**Large ribosomal subunit protein uL10 (rpl10) in Haloferax volcanii**

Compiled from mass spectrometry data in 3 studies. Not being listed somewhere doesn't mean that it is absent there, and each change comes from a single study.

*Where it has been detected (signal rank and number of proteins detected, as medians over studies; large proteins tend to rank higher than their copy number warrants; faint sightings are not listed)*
  cultured cells  rank 80 of 2100 (2 studies, 22 to 140)

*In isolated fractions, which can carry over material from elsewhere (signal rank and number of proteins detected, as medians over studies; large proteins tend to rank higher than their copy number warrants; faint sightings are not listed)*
  cultured cells, membranes  rank 42 of 2200 (1 study)
  cultured cells, soluble fraction  rank 76 of 2200 (1 study)